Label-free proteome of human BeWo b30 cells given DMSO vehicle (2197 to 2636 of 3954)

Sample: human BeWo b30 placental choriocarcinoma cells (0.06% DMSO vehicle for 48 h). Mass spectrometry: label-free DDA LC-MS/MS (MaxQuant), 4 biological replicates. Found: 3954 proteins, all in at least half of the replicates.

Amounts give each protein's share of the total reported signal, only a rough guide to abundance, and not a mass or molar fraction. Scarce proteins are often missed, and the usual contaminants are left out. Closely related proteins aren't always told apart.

rank,symbol,name,abundance (ppm),detected in
2197,POLR2D,DNA-directed RNA polymerase II subunit RPB4,25,4/4
2198,POLR2E,"DNA-directed RNA polymerases I, II, and III subunit RPABC1",25,4/4
2199,EXOSC5,Exosome complex component RRP46,25,4/4
2200,CSF2RA,Granulocyte-macrophage colony-stimulating factor receptor subunit alpha,25,4/4
2201,RAB21,Ras-related protein Rab-21,25,4/4
2202,CNPY4,Protein canopy homolog 4,25,4/4
2203,SPECC1L,Cytospin-A,25,4/4
2204,TBL1XR1,F-box-like/WD repeat-containing protein TBL1XR1,25,4/4
2205,CAMSAP1,Calmodulin-regulated spectrin-associated protein 1,25,4/4
2206,UFL1,E3 UFM1-protein ligase 1,25,4/4
2207,TPBG,Trophoblast glycoprotein,25,4/4
2208,UBA3,NEDD8-activating enzyme E1 catalytic subunit,25,4/4
2209,ASNS,Asparagine synthetase [glutamine-hydrolyzing],25,4/4
2210,CASP3,Caspase-3,25,4/4
2211,AFG3L2,Mitochondrial inner membrane m-AAA protease component AFG3L2,25,4/4
2212,NUMB,Protein numb homolog,25,4/4
2213,SEPTIN6,Septin-6,25,4/4
2214,CLUH,Clustered mitochondria protein homolog,25,4/4
2215,RABGAP1L,"Rab GTPase-activating protein 1-like, isoform 10",25,4/4
2216,TDRP,Testis development-related protein,25,4/4
2217,NDRG3,Protein NDRG3,25,4/4
2218,CCDC9,Coiled-coil domain-containing protein 9,25,4/4
2219,GOLM2,Protein GOLM2,25,4/4
2220,SMARCA2,SWI/SNF-related matrix-associated actin-dependent regulator of chromatin subfamily A member 2,25,4/4
2221,UBE2R2,Ubiquitin-conjugating enzyme E2 R2,25,4/4
2222,CRYZ,Quinone oxidoreductase,25,4/4
2223,SYMPK,Symplekin,25,4/4
2224,STX17,Syntaxin-17,25,4/4
2225,CPD,Carboxypeptidase D,24,4/4
2226,MED1,Mediator of RNA polymerase II transcription subunit 1,24,4/4
2227,AVEN,Cell death regulator Aven,24,4/4
2228,ERLIN2,Erlin-2,24,4/4
2229,DAP,Death-associated protein 1,24,4/4
2230,MYH7B,Myosin-7B,24,3/4
2231,MRPL39,Large ribosomal subunit protein mL39,24,4/4
2232,PRPF6,Pre-mRNA-processing factor 6,24,4/4
2233,PCF11,Pre-mRNA cleavage complex 2 protein Pcf11,24,4/4
2234,MYL6B,Myosin light chain 6B,24,4/4
2235,PPFIA1,Liprin-alpha-1,24,4/4
2236,OGDH,2-oxoglutarate dehydrogenase complex component E1,24,4/4
2237,RSF1,Remodeling and spacing factor 1,24,4/4
2238,SVIL,Supervillin,24,4/4
2239,SEC24C,Protein transport protein Sec24C,24,4/4
2240,FIS1,Mitochondrial fission 1 protein,24,4/4
2241,SCOC,Short coiled-coil protein,24,3/4
2242,CELF1,CUGBP Elav-like family member 1,24,4/4
2243,NUP205,Nuclear pore complex protein Nup205,24,4/4
2244,ARF6,ADP-ribosylation factor 6,24,4/4
2245,CCDC134,Coiled-coil domain-containing protein 134,24,4/4
2246,CAV1,Caveolin-1,24,4/4
2247,OTUD4,OTU domain-containing protein 4,24,4/4
2248,NOP14,Nucleolar protein 14,24,4/4
2249,SERPINB6,Serpin B6,24,4/4
2250,CSTF3,Cleavage stimulation factor subunit 3,24,4/4
2251,MXRA7,Matrix-remodeling-associated protein 7,24,4/4
2252,FTO,Alpha-ketoglutarate-dependent dioxygenase FTO,24,4/4
2253,YRDC,Threonylcarbamoyl-AMP synthase,24,4/4
2254,LAMA2,Laminin subunit alpha-2,24,3/4
2255,KMT2C,Histone-lysine N-methyltransferase 2C,24,4/4
2256,UBR4,E3 ubiquitin-protein ligase UBR4,24,4/4
2257,C19orf25,UPF0449 protein C19orf25,24,4/4
2258,ING5,Inhibitor of growth protein 5,24,4/4
2259,SPCS2,Signal peptidase complex subunit 2,23,4/4
2260,NENF,Neudesin,23,4/4
2261,OGA,Protein O-GlcNAcase,23,4/4
2262,MAX,Protein max,23,4/4
2263,SNRPN,Small nuclear ribonucleoprotein-associated protein N,23,4/4
2264,NUP42,Nucleoporin NUP42,23,4/4
2265,KIF11,Kinesin-like protein KIF11,23,4/4
2266,STX3,Syntaxin-3,23,4/4
2267,CHAF1A,Chromatin assembly factor 1 subunit A,23,4/4
2268,HP1BP3,Heterochromatin protein 1-binding protein 3,23,4/4
2269,SLC44A2,Choline transporter-like protein 2,23,4/4
2270,DLG5,Disks large homolog 5,23,4/4
2271,CERT1,Ceramide transfer protein,23,4/4
2272,DIP2B,Disco-interacting protein 2 homolog B,23,4/4
2273,MAIP1,"m-AAA protease-interacting protein 1, mitochondrial",23,4/4
2274,THOC2,THO complex subunit 2,23,4/4
2275,GGH,Gamma-glutamyl hydrolase,23,4/4
2276,USP36,Ubiquitin carboxyl-terminal hydrolase 36,23,4/4
2277,SOWAHC,Ankyrin repeat domain-containing protein SOWAHC,23,4/4
2278,POLR2H,"DNA-directed RNA polymerases I, II, and III subunit RPABC3",23,4/4
2279,SPCS1,Signal peptidase complex subunit 1,23,4/4
2280,MRPL47,Large ribosomal subunit protein uL29m,23,4/4
2281,LRWD1,Leucine-rich repeat and WD repeat-containing protein 1,23,4/4
2282,TPRN,Taperin,23,4/4
2283,RPL36,Large ribosomal subunit protein eL36,23,4/4
2284,MLEC,Malectin,23,4/4
2285,RAMAC,RNA guanine-N7 methyltransferase activating subunit,23,4/4
2286,TASOR2,Protein TASOR 2,23,4/4
2287,ZFPL1,Zinc finger protein-like 1,23,4/4
2288,OPA1,"Dynamin-like GTPase OPA1, mitochondrial",23,4/4
2289,PPAT,Amidophosphoribosyltransferase,23,4/4
2290,NDUFV3,"NADH dehydrogenase [ubiquinone] flavoprotein 3, mitochondrial",23,4/4
2291,PPP4R3A,Serine/threonine-protein phosphatase 4 regulatory subunit 3A,23,4/4
2292,IST1,IST1 homolog,23,4/4
2293,UTP3,Something about silencing protein 10,23,4/4
2294,WDR55,WD repeat-containing protein 55,23,4/4
2295,ATP5MF,"ATP synthase F(0) complex subunit f, mitochondrial",23,4/4
2296,MED22,Mediator of RNA polymerase II transcription subunit 22,23,4/4
2297,MTA2,Metastasis-associated protein MTA2,22,4/4
2298,HMGN5,High mobility group nucleosome-binding domain-containing protein 5,22,4/4
2299,CDCA5,Sororin,22,4/4
2300,PARD3,Partitioning defective 3 homolog,22,4/4
2301,ESYT2,Extended synaptotagmin-2,22,4/4
2302,ITGB5,Integrin beta-5,22,4/4
2303,GSTK1,Glutathione S-transferase kappa 1,22,4/4
2304,LIMS1,LIM and senescent cell antigen-like-containing domain protein 1,22,4/4
2305,CXADR,Coxsackievirus and adenovirus receptor,22,4/4
2306,CDC42SE2,CDC42 small effector protein 2,22,4/4
2307,UBE2E3,Ubiquitin-conjugating enzyme E2 E3,22,4/4
2308,ERGIC3,Endoplasmic reticulum-Golgi intermediate compartment protein 3,22,4/4
2309,NTMT1,N-terminal Xaa-Pro-Lys N-methyltransferase 1,22,4/4
2310,PDS5A,Sister chromatid cohesion protein PDS5 homolog A,22,4/4
2311,CTTNBP2NL,CTTNBP2 N-terminal-like protein,22,4/4
2312,CBL,E3 ubiquitin-protein ligase CBL,22,4/4
2313,GGA1,ADP-ribosylation factor-binding protein GGA1,22,4/4
2314,ORC2,Origin recognition complex subunit 2,22,4/4
2315,SP1,Transcription factor Sp1,22,4/4
2316,MED15,Mediator of RNA polymerase II transcription subunit 15,22,4/4
2317,PPFIBP2,Liprin-beta-2,22,4/4
2318,HPF1,Histone PARylation factor 1,22,4/4
2319,RRP36,Ribosomal RNA processing protein 36 homolog,22,4/4
2320,DDA1,DET1- and DDB1-associated protein 1,22,4/4
2321,GSS,Glutathione synthetase,22,4/4
2322,EIF4EBP1,Eukaryotic translation initiation factor 4E-binding protein 1,22,4/4
2323,PHIP,PH-interacting protein,22,4/4
2324,RPL34,Large ribosomal subunit protein eL34,22,3/4
2325,CRYBG2,Beta/gamma crystallin domain-containing protein 2,22,4/4
2326,TAF9,Transcription initiation factor TFIID subunit 9,22,4/4
2327,CARS1,"Cysteine--tRNA ligase, cytoplasmic",22,4/4
2328,PRC1,Protein regulator of cytokinesis 1,22,4/4
2329,NELFB,Negative elongation factor B,22,4/4
2330,PDCD10,Programmed cell death protein 10,22,4/4
2331,EHD4,EH domain-containing protein 4,22,4/4
2332,TFAP2C,Transcription factor AP-2 gamma,22,4/4
2333,NAE1,NEDD8-activating enzyme E1 regulatory subunit,22,4/4
2334,MSH2,DNA mismatch repair protein Msh2,21,4/4
2335,GNL1,Guanine nucleotide-binding protein-like 1,21,4/4
2336,C12orf57,Protein C10,21,4/4
2337,PPME1,Protein phosphatase methylesterase 1,21,4/4
2338,SCARB2,Lysosome membrane protein 2,21,4/4
2339,PUS1,Pseudouridylate synthase 1 homolog,21,4/4
2340,QRICH1,Transcriptional regulator QRICH1,21,4/4
2341,AFF4,AF4/FMR2 family member 4,21,4/4
2342,PHF6,PHD finger protein 6,21,4/4
2343,LARP7,La-related protein 7,21,4/4
2344,PDIA5,Protein disulfide-isomerase A5,21,4/4
2345,NFS1,Cysteine desulfurase,21,4/4
2346,ARL1,ADP-ribosylation factor-like protein 1,21,4/4
2347,RAB5A,Ras-related protein Rab-5A,21,4/4
2348,NMT1,Glycylpeptide N-tetradecanoyltransferase 1,21,4/4
2349,MZT1,Mitotic-spindle organizing protein 1,21,4/4
2350,NAT10,RNA cytidine acetyltransferase,21,4/4
2351,CHCHD1,Small ribosomal subunit protein mS37,21,4/4
2352,SURF6,Surfeit locus protein 6,21,4/4
2353,SPTB,"Spectrin beta chain, erythrocytic",21,4/4
2354,SLC12A2,Solute carrier family 12 member 2,21,4/4
2355,ASH2L,Set1/Ash2 histone methyltransferase complex subunit ASH2,21,4/4
2356,MYO1E,Unconventional myosin-Ie,21,4/4
2357,FLVCR1,Choline/ethanolamine transporter FLVCR1,21,4/4
2358,MRPL23,Large ribosomal subunit protein uL23m,21,4/4
2359,CDH5,Cadherin-5,21,4/4
2360,NPLOC4,Nuclear protein localization protein 4 homolog,21,3/4
2361,MRPS27,Small ribosomal subunit protein mS27,21,4/4
2362,HSPG2,Basement membrane-specific heparan sulfate proteoglycan core protein,21,4/4
2363,NKRF,NF-kappa-B-repressing factor,21,4/4
2364,BRD8,Bromodomain-containing protein 8,21,4/4
2365,SUMO3,Small ubiquitin-related modifier 3,21,3/4
2366,CLASRP,CLK4-associating serine/arginine rich protein,20,4/4
2367,NHSL1,NHS-like protein 1,20,4/4
2368,ALPL,"Alkaline phosphatase, tissue-nonspecific isozyme",20,4/4
2369,NDUFA10,"NADH dehydrogenase [ubiquinone] 1 alpha subcomplex subunit 10, mitochondrial",20,4/4
2370,ZNF512B,Zinc finger protein 512B,20,4/4
2371,MGA,MAX gene-associated protein,20,4/4
2372,USP39,Ubiquitin carboxyl-terminal hydrolase 39,20,4/4
2373,PCLAF,PCNA-associated factor,20,4/4
2374,C9orf40,Uncharacterized protein C9orf40,20,4/4
2375,GATAD2B,Transcriptional repressor p66-beta,20,4/4
2376,RBBP8NL,RBBP8 N-terminal-like protein,20,4/4
2377,AP2A1,AP-2 complex subunit alpha-1,20,4/4
2378,ZMAT2,Zinc finger matrin-type protein 2,20,4/4
2379,MYOF,Myoferlin,20,4/4
2380,RMDN3,Regulator of microtubule dynamics protein 3,20,4/4
2381,NIF3L1,NIF3-like protein 1,20,4/4
2382,RHOC,Rho-related GTP-binding protein RhoC,20,4/4
2383,SETD3,Actin-histidine N-methyltransferase,20,4/4
2384,GAA,Lysosomal alpha-glucosidase,20,4/4
2385,RBM15,RNA-binding protein 15,20,4/4
2386,EPB41L1,Band 4.1-like protein 1,20,4/4
2387,SEC23IP,SEC23-interacting protein,20,4/4
2388,NECTIN4,Nectin-4,20,4/4
2389,DCXR,L-xylulose reductase,20,4/4
2390,ADIRF,Adipogenesis regulatory factor,20,4/4
2391,DMAC2,Distal membrane-arm assembly complex protein 2,20,4/4
2392,GEMIN6,Gem-associated protein 6,20,4/4
2393,ANKRD17,Ankyrin repeat domain-containing protein 17,20,4/4
2394,UFD1,Ubiquitin recognition factor in ER-associated degradation protein 1,20,4/4
2395,KNL1,Outer kinetochore KNL1 complex subunit KNL1,20,4/4
2396,SLC1A3,Excitatory amino acid transporter 1,20,4/4
2397,FLOT2,Flotillin-2,20,4/4
2398,GNPDA1,Glucosamine-6-phosphate deaminase 1,20,4/4
2399,CDC34,Ubiquitin-conjugating enzyme E2 R1,20,4/4
2400,ADPRS,ADP-ribosylhydrolase ARH3,20,4/4
2401,ARPC4,Actin-related protein 2/3 complex subunit 4,20,4/4
2402,DCTN4,Dynactin subunit 4,20,4/4
2403,GALM,Galactose mutarotase,19,4/4
2404,POLR2L,"DNA-directed RNA polymerases I, II, and III subunit RPABC5",19,4/4
2405,PAFAH1B1,Platelet-activating factor acetylhydrolase IB subunit beta,19,4/4
2406,EDEM3,ER degradation-enhancing alpha-mannosidase-like protein 3,19,4/4
2407,IFT27,Intraflagellar transport protein 27 homolog,19,4/4
2408,SNX1,Sorting nexin-1,19,4/4
2409,C1orf122,Uncharacterized protein C1orf122,19,4/4
2410,PLD3,5'-3' exonuclease PLD3,19,4/4
2411,NIP7,60S ribosome subunit biogenesis protein NIP7 homolog,19,4/4
2412,DAP3,Small ribosomal subunit protein mS29,19,4/4
2413,MMP14,Matrix metalloproteinase-14,19,4/4
2414,STRN3,Striatin-3,19,4/4
2415,AKAP5,A-kinase anchor protein 5,19,4/4
2416,APP,Amyloid-beta precursor protein,19,4/4
2417,FOXJ3,Forkhead box protein J3,19,4/4
2418,FRG1,Protein FRG1,19,4/4
2419,UPF3B,Regulator of nonsense transcripts 3B,19,4/4
2420,TMUB1,Transmembrane and ubiquitin-like domain-containing protein 1,19,4/4
2421,NIPSNAP2,Protein NipSnap homolog 2,19,4/4
2422,CALB2,Calretinin,19,4/4
2423,SPTY2D1,Protein SPT2 homolog,19,4/4
2424,HEATR1,HEAT repeat-containing protein 1,19,4/4
2425,MRPL28,Large ribosomal subunit protein bL28m,19,4/4
2426,GOPC,Golgi-associated PDZ and coiled-coil motif-containing protein,19,4/4
2427,CUL3,Cullin-3,19,4/4
2428,H2BC19P,Putative histone H2B type 2-D,19,3/4
2429,NCLN,BOS complex subunit NCLN,19,4/4
2430,PCYOX1,Prenylcysteine oxidase 1,19,4/4
2431,MAVS,Mitochondrial antiviral-signaling protein,19,4/4
2432,FOXK1,Forkhead box protein K1,19,4/4
2433,COPG2,Coatomer subunit gamma-2,19,4/4
2434,COMMD6,COMM domain-containing protein 6,19,4/4
2435,DCTD,Deoxycytidylate deaminase,19,4/4
2436,PLEC,Plectin,19,4/4
2437,PPFIBP1,Liprin-beta-1,19,4/4
2438,CDKN2AIP,CDKN2A-interacting protein,19,4/4
2439,BYSL,Bystin,19,4/4
2440,UMPS,Uridine 5'-monophosphate synthase,19,4/4
2441,CNOT2,CCR4-NOT transcription complex subunit 2,19,4/4
2442,HMG20A,High mobility group protein 20A,19,4/4
2443,UBXN4,UBX domain-containing protein 4,19,4/4
2444,PAGR1,PAXIP1-associated glutamate-rich protein 1,19,4/4
2445,METTL3,N(6)-adenosine-methyltransferase catalytic subunit METTL3,19,4/4
2446,PEX1,Peroxisomal ATPase PEX1,18,4/4
2447,TRERF1,Transcriptional-regulating factor 1,18,4/4
2448,EHD1,EH domain-containing protein 1,18,4/4
2449,SELENOM,Selenoprotein M,18,4/4
2450,NDUFA3,NADH dehydrogenase [ubiquinone] 1 alpha subcomplex subunit 3,18,4/4
2451,CSNK2A2,Casein kinase II subunit alpha',18,4/4
2452,CTDSPL2,CTD small phosphatase-like protein 2,18,4/4
2453,SKA3,Spindle and kinetochore-associated protein 3,18,4/4
2454,EIF2B3,Translation initiation factor eIF2B subunit gamma,18,4/4
2455,MTMR12,Myotubularin-related protein 12,18,4/4
2456,HNRNPUL2,Heterogeneous nuclear ribonucleoprotein U-like protein 2,18,3/4
2457,HGH1,Protein HGH1 homolog,18,4/4
2458,RIOX2,Ribosomal oxygenase 2,18,4/4
2459,FRMPD3,FERM and PDZ domain-containing protein 3,18,4/4
2460,SNX9,Sorting nexin-9,18,4/4
2461,CYRIB,CYFIP-related Rac1 interactor B,18,4/4
2462,HINT3,Adenosine 5'-monophosphoramidase HINT3,18,4/4
2463,CCDC85C,Coiled-coil domain-containing protein 85C,18,4/4
2464,DDX39A,ATP-dependent RNA helicase DDX39A,18,4/4
2465,TAX1BP3,Tax1-binding protein 3,18,4/4
2466,RAP1A,Ras-related protein Rap-1A,18,4/4
2467,NSMCE4A,Non-structural maintenance of chromosomes element 4 homolog A,18,4/4
2468,TAB1,TGF-beta-activated kinase 1 and MAP3K7-binding protein 1,18,4/4
2469,FAM32A,Protein FAM32A,18,4/4
2470,TSR1,Pre-rRNA-processing protein TSR1 homolog,18,4/4
2471,VPS28,Vacuolar protein sorting-associated protein 28 homolog,18,4/4
2472,ARFGAP3,ADP-ribosylation factor GTPase-activating protein 3,18,4/4
2473,TWF1,Twinfilin-1,18,4/4
2474,SLC19A3,Thiamine transporter 2,18,4/4
2475,EPB41,Protein 4.1,18,4/4
2476,ZNG1A,Zinc-regulated GTPase metalloprotein activator 1A,18,4/4
2477,EXOSC3,Exosome complex component RRP40,18,4/4
2478,ARHGEF35,Rho guanine nucleotide exchange factor 35,18,4/4
2479,RAB35,Ras-related protein Rab-35,18,4/4
2480,NBN,Nibrin,18,4/4
2481,NIPBL,Nipped-B-like protein,18,4/4
2482,CLPTM1,Putative lipid scramblase CLPTM1,17,4/4
2483,BAG5,BAG family molecular chaperone regulator 5,17,4/4
2484,VPS36,Vacuolar protein-sorting-associated protein 36,17,4/4
2485,APLP1,Amyloid beta precursor like protein 1,17,4/4
2486,TDRKH,Tudor and KH domain-containing protein,17,3/4
2487,MORC2,ATPase MORC2,17,4/4
2488,NDUFAF3,NADH dehydrogenase [ubiquinone] 1 alpha subcomplex assembly factor 3,17,4/4
2489,GAMT,Guanidinoacetate N-methyltransferase,17,4/4
2490,NFYC,Nuclear transcription factor Y subunit gamma,17,4/4
2491,ABHD10,"Palmitoyl-protein thioesterase ABHD10, mitochondrial",17,4/4
2492,RHOG,Rho-related GTP-binding protein RhoG,17,4/4
2493,SPIN1,Spindlin-1,17,4/4
2494,GEMIN2,Gem-associated protein 2,17,4/4
2495,YES1,Tyrosine-protein kinase Yes,17,4/4
2496,NELFCD,Negative elongation factor C/D,17,4/4
2497,SH2D4A,SH2 domain-containing protein 4A,17,4/4
2498,APPL1,DCC-interacting protein 13-alpha,17,4/4
2499,BNIP1,Vesicle transport protein SEC20,17,4/4
2500,NDUFB4,NADH dehydrogenase [ubiquinone] 1 beta subcomplex subunit 4,17,4/4
2501,GNAS,Guanine nucleotide-binding protein G(s) subunit alpha isoforms short,17,4/4
2502,ACSL3,Fatty acid CoA ligase Acsl3,17,4/4
2503,BPNT1,"3'(2'),5'-bisphosphate nucleotidase 1",17,4/4
2504,NCOA6,Nuclear receptor coactivator 6,17,4/4
2505,SRPRB,Signal recognition particle receptor subunit beta,17,4/4
2506,ATP5MG,"ATP synthase F(0) complex subunit g, mitochondrial",17,4/4
2507,MOV10,Helicase MOV-10,17,4/4
2508,GREB1L,GREB1-like protein,17,4/4
2509,PITRM1,"Presequence protease, mitochondrial",17,4/4
2510,CAB39,Calcium-binding protein 39,17,4/4
2511,RNF126,E3 ubiquitin-protein ligase RNF126,17,4/4
2512,SOAT1,Sterol O-acyltransferase 1,17,4/4
2513,PLEKHO2,Pleckstrin homology domain-containing family O member 2,17,4/4
2514,DNTTIP1,Deoxynucleotidyltransferase terminal-interacting protein 1,17,4/4
2515,ZMYM3,Zinc finger MYM-type protein 3,17,4/4
2516,SNF8,Vacuolar-sorting protein SNF8,17,4/4
2517,SYF2,Pre-mRNA-splicing factor SYF2,17,4/4
2518,ZBTB7B,Zinc finger and BTB domain-containing protein 7B,17,4/4
2519,KLRG2,Killer cell lectin-like receptor subfamily G member 2,17,4/4
2520,CPSF7,Cleavage and polyadenylation specificity factor subunit 7,17,4/4
2521,KDM3A,Lysine-specific demethylase 3A,17,4/4
2522,FNTA,Protein farnesyltransferase/geranylgeranyltransferase type-1 subunit alpha,17,4/4
2523,MAZ,Myc-associated zinc finger protein,17,4/4
2524,CPSF2,Cleavage and polyadenylation specificity factor subunit 2,17,4/4
2525,MASTL,Serine/threonine-protein kinase greatwall,17,4/4
2526,PPP2R5D,Serine/threonine-protein phosphatase 2A 56 kDa regulatory subunit delta isoform,17,4/4
2527,BACC1,BPTF-associated chromatin complex component 1,17,4/4
2528,RAP2B,Ras-related protein Rap-2b,17,4/4
2529,HIGD2A,"HIG1 domain family member 2A, mitochondrial",17,4/4
2530,RNF40,E3 ubiquitin-protein ligase BRE1B,17,4/4
2531,SEL1L,Protein sel-1 homolog 1,17,4/4
2532,TIPIN,TIMELESS-interacting protein,17,4/4
2533,SLC39A10,Zinc transporter ZIP10,16,4/4
2534,IRF2BP2,Interferon regulatory factor 2-binding protein 2,16,4/4
2535,DTD1,D-aminoacyl-tRNA deacylase 1,16,4/4
2536,TBCC,Tubulin-specific chaperone C,16,4/4
2537,UIMC1,BRCA1-A complex subunit RAP80,16,4/4
2538,PKIB,cAMP-dependent protein kinase inhibitor beta,16,4/4
2539,RAP1GDS1,Rap1 GTPase-GDP dissociation stimulator 1,16,4/4
2540,DCK,Deoxycytidine kinase,16,4/4
2541,UBE2B,Ubiquitin-conjugating enzyme E2 B,16,4/4
2542,OVCA2,Esterase OVCA2,16,4/4
2543,OCLN,Occludin,16,4/4
2544,RAB1B,Ras-related protein Rab-1B,16,4/4
2545,PPP1CA,Serine/threonine-protein phosphatase PP1-alpha catalytic subunit,16,4/4
2546,CDK2AP1,Cyclin-dependent kinase 2-associated protein 1,16,4/4
2547,YJU2,Splicing factor YJU2,16,4/4
2548,COPS5,COP9 signalosome complex subunit 5,16,4/4
2549,ECPAS,Proteasome adapter and scaffold protein ECM29,16,4/4
2550,USF2,Upstream stimulatory factor 2,16,4/4
2551,RNASEH2C,Ribonuclease H2 subunit C,16,4/4
2552,GATD1,Glutamine amidotransferase-like class 1 domain-containing protein 1,16,4/4
2553,TSG101,Tumor susceptibility gene 101 protein,16,4/4
2554,WASL,Actin nucleation-promoting factor WASL,16,4/4
2555,PRR14L,Protein PRR14L,16,4/4
2556,STUB1,E3 ubiquitin-protein ligase CHIP,16,4/4
2557,ATP5IF1,"ATPase inhibitor, mitochondrial",16,3/4
2558,CCDC51,Mitochondrial potassium channel,16,4/4
2559,TIA1,Cytotoxic granule associated RNA binding protein TIA1,16,4/4
2560,NCBP1,Nuclear cap-binding protein subunit 1,16,4/4
2561,BLOC1S2,Biogenesis of lysosome-related organelles complex 1 subunit 2,16,4/4
2562,CHID1,Chitinase domain-containing protein 1,16,4/4
2563,PPIF,"Peptidyl-prolyl cis-trans isomerase F, mitochondrial",16,4/4
2564,TMEM214,Transmembrane protein 214,16,4/4
2565,RPL30,Large ribosomal subunit protein eL30,16,4/4
2566,RRP7A,Ribosomal RNA-processing protein 7 homolog A,16,4/4
2567,AP3D1,AP-3 complex subunit delta-1,16,4/4
2568,GALT,Galactose-1-phosphate uridylyltransferase,16,4/4
2569,SSU72,RNA polymerase II subunit A C-terminal domain phosphatase SSU72,16,4/4
2570,RSRC1,Serine/Arginine-related protein 53,16,4/4
2571,PRPF18,Pre-mRNA-splicing factor 18,16,4/4
2572,PTPN1,Tyrosine-protein phosphatase non-receptor type 1,16,4/4
2573,CEP85L,Centrosomal protein of 85 kDa-like,16,4/4
2574,YARS2,"Tyrosine--tRNA ligase, mitochondrial",16,4/4
2575,MAP1LC3B2,Microtubule-associated protein 1 light chain 3 beta 2,16,4/4
2576,NSMCE2,E3 SUMO-protein ligase NSE2,16,4/4
2577,ASRGL1,Isoaspartyl peptidase/L-asparaginase,16,4/4
2578,EGFR,Epidermal growth factor receptor,16,4/4
2579,MPDU1,Mannose-P-dolichol utilization defect 1 protein,16,3/4
2580,GTF2E2,Transcription initiation factor IIE subunit beta,16,4/4
2581,SLC38A9,Neutral amino acid transporter 9,16,4/4
2582,PDS5B,Sister chromatid cohesion protein PDS5 homolog B,16,4/4
2583,NCOA5,Nuclear receptor coactivator 5,16,4/4
2584,EHBP1,EH domain-binding protein 1,16,4/4
2585,DNAJC1,DnaJ homolog subfamily C member 1,16,4/4
2586,CMC1,COX assembly mitochondrial protein homolog,15,4/4
2587,MYO1B,Unconventional myosin-Ib,15,3/4
2588,ATXN3,Ataxin-3,15,4/4
2589,UBA6,Ubiquitin-like modifier-activating enzyme 6,15,4/4
2590,STT3A,Dolichyl-diphosphooligosaccharide--protein glycosyltransferase subunit STT3A,15,4/4
2591,CD46,Membrane cofactor protein,15,4/4
2592,ZNF598,E3 ubiquitin-protein ligase ZNF598,15,4/4
2593,SVIP,Small VCP/p97-interacting protein,15,4/4
2594,ERVH48-1,Suppressyn,15,4/4
2595,RBM6,RNA-binding protein 6,15,4/4
2596,GALNS,N-acetylgalactosamine-6-sulfatase,15,4/4
2597,ATP5F1EP2,"ATP synthase subunit epsilon-like protein, mitochondrial",15,4/4
2598,XPNPEP1,Xaa-Pro aminopeptidase 1,15,4/4
2599,PLAA,Phospholipase A-2-activating protein,15,4/4
2600,SMCHD1,Structural maintenance of chromosomes flexible hinge domain-containing protein 1,15,4/4
2601,PDRG1,p53 and DNA damage-regulated protein 1,15,4/4
2602,RBPMS,RNA-binding protein with multiple splicing,15,4/4
2603,OSGEP,tRNA N6-adenosine threonylcarbamoyltransferase,15,4/4
2604,PLOD1,"Procollagen-lysine,2-oxoglutarate 5-dioxygenase 1",15,4/4
2605,MED30,Mediator of RNA polymerase II transcription subunit 30,15,4/4
2606,RUFY1,RUN and FYVE domain-containing protein 1,15,4/4
2607,ATRX,Transcriptional regulator ATRX,15,4/4
2608,PPP1R11,E3 ubiquitin-protein ligase PPP1R11,15,4/4
2609,DNAAF5,Dynein axonemal assembly factor 5,15,4/4
2610,PLBD1,Phospholipase B-like 1,15,4/4
2611,ARPC1A,Actin-related protein 2/3 complex subunit 1A,15,4/4
2612,PSMB3,Proteasome subunit beta type-3,15,4/4
2613,CEP170B,Centrosomal protein of 170 kDa protein B,15,4/4
2614,NOP10,H/ACA ribonucleoprotein complex subunit 3,15,4/4
2615,MED29,Mediator of RNA polymerase II transcription subunit 29,15,4/4
2616,MORC3,MORC family CW-type zinc finger protein 3,15,4/4
2617,RSL24D1,Probable ribosome biogenesis protein RLP24,15,4/4
2618,HSD17B4,Peroxisomal multifunctional enzyme type 2,15,4/4
2619,EHMT2,Histone-lysine N-methyltransferase EHMT2,15,4/4
2620,EIF4E2,Eukaryotic translation initiation factor 4E type 2,15,4/4
2621,SPC25,Kinetochore protein Spc25,15,4/4
2622,HPCAL1,Hippocalcin-like protein 1,15,4/4
2623,ARID1B,AT-rich interactive domain-containing protein 1B,15,4/4
2624,MED21,Mediator of RNA polymerase II transcription subunit 21,15,4/4
2625,HSDL2,Hydroxysteroid dehydrogenase-like protein 2,15,4/4
2626,FSAF1,40S small subunit processome assembly factor 1,15,4/4
2627,RPS19BP1,Active regulator of SIRT1,15,4/4
2628,CAMK2D,Calcium/calmodulin-dependent protein kinase type II subunit delta,15,4/4
2629,DOCK7,Dedicator of cytokinesis protein 7,15,3/4
2630,COA4,"Cytochrome c oxidase assembly factor 4 homolog, mitochondrial",15,4/4
2631,PYGO2,Pygopus homolog 2,14,4/4
2632,LGMN,Legumain,14,4/4
2633,GMNN,Geminin,14,4/4
2634,PML,Protein PML,14,4/4
2635,FAM83B,Protein FAM83B,14,4/4
2636,FOXK2,Forkhead box protein K2,14,4/4